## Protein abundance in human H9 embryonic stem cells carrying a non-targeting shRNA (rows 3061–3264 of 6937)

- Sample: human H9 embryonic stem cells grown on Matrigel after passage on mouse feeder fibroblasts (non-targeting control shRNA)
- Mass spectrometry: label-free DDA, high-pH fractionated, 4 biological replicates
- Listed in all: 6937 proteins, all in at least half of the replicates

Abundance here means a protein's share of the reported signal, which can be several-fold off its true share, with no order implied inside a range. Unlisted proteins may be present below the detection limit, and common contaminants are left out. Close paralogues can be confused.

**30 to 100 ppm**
AAK1; ACOT8; ACSF3; ACSS3; AFG2A; AIP; ALG5; ANAPC2; ANAPC4; AP1G2; APOO; ARHGAP19.
ARL6IP5; ARL8B; ARMC6; ARMC8; ASCC2; ASF1A; ATAD2B; ATP6AP1; BRAT1; BRI3BP; Bud31; CA14.
CAPN5; CCS; CD2BP2; CDC20; CDK11B; CDK7; CEP43; CERT1; CETN2; CHMP2B; CKAP2; CLASP2.
CMTR1; COQ5; COQ8A; CPNE3; CTDP1; CTH; CUSTOS; CYB5R2; DCAF13; DCP1A; Dcun1d1; DDX19A.
DHPS; DNAJC21; DYNLT1; EDC3; ELAVL2/ELAVL4; ELP2; EPN1; EXOC4; EXTL3; FAM136A; FAM234A; FBLIM1.
FKBP11; FMNL2; GALK1; GALM; GINS4; GMNN; GOLGA5; Golga7; GOLT1B; GOSR1; GSE1; GSN.
GTF2B; Hdgfl3; HDHD2; HEATR6; HLTF; HOMER1; IBA57; ICMT; IGBP1; IKBKB; IMPA2; INPP5A.
INTS2; IQGAP3; ISG15; ISOC1; ISY1; ITPK1; KHDC4; KIF13B; KMT2D; L1CAM; LPP; LRRC75A.
MAP1LC3B/MAP1LC3B2; MARS2; MECP2; MED1; MED16; MIOS; MNAT1; MRPL34; MVD; MYO5A; MYO5C; NAF1.
NANS; Napg; NCAPD3; NDUFA7; NDUFB3; NDUFS2; NEMF; Nfyb; NISCH; Nos1ap; NPC1; NPTN.
NSD1; NTHL1; NUDCD2; NUP37; ODR4; PAPSS2; PARL; PATL1; PCSK9; PCYT2; PEX14; PGGT1B.
PHF10; PISD; PLSCR1; POLG; POLR3C; PPP6R2; PRKD2; PRPF38B; PRR14L; PSMC4; PSME2; PSME3IP1.
PTPRS; Rab35; RABGAP1; RBM45; RINT1; RNF5; RP2; RPIA; RTCA; RTKN; RTRAF; SCLY.
SDC4; Sfxn3; SGO2; SLC35A4; SLC38A10; SLC7A8; SMAD4; SNTB2; SNX2; SPAST; SPECC1; SPRY4.
SRPK2; STAT2; Stx3; SUDS3; SUMF2; TACC2; TAF5; TASOR2; TERF2IP; TET1; THOC7; TM7SF2.
TMBIM6; TMEM165; TMEM245; TOP3A; TRAPPC3; TRAPPC4; TRAPPC5; TRIM24; TTC4; Tuba4a; TXNL1; Ube2m.
UBE3C; UBL4A; UGT8; UHRF2; UQCC1; VAC14; VPS33A; VRK2; WFS1; XPNPEP3; ZDHHC13; Zic2.